Title: leuD, 3-isopropylmalate dehydratase small subunit in Bacillus subtilis [P94568]

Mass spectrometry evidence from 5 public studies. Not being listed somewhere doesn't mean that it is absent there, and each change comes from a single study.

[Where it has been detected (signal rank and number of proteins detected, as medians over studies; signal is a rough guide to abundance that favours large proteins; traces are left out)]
- pellicle biofilm — rank 380 of 2500 (1 study)
- cultured cells — rank 330 of 1200 (3 studies, 320 to 790)

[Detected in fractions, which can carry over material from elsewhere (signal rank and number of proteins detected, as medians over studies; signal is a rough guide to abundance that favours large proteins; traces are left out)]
- cultured cells, cytosol — rank 180 of 1100 (1 study)

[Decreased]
- 20 h vs 8 h of biofilm growth — pellicle biofilm of Bacillus subtilis NCIB 3610 — 2.9x (n=3)
- 32 h vs 8 h of biofilm growth — pellicle biofilm of Bacillus subtilis NCIB 3610 — 3.3x (n=3)